== Homo sapiens KDM4D – Lysine-specific demethylase 4D ==

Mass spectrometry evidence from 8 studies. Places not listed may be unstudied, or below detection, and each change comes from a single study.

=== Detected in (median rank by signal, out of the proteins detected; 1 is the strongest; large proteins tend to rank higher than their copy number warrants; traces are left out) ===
  T-REx-293 cells [#2400 of 8900 (1 study)]
  D283 Med cells [#5900 of 9600 (1 study)]

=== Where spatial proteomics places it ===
  nucleus [NCI-H1568 cells, NCI-H1975 cells]
  nucleus, including speckles [HCC827 cells]
  nucleolus [HEK293 cells]

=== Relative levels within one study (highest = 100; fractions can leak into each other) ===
  MOLT-14 cells 100, NALM-16 cells 89, COG-LL-402h cells 79, REH cells 79, down to P30-OHKUBO cells 30

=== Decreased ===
  human PC3 cells; compound T (48 h) vs DMSO: 1.9x (n=3)

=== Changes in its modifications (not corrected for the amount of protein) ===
  S505 phosphorylation (Q6B0I6): human DLD-1 cells; 10% serum (10 min) vs untreated: 4.3x higher (n=4)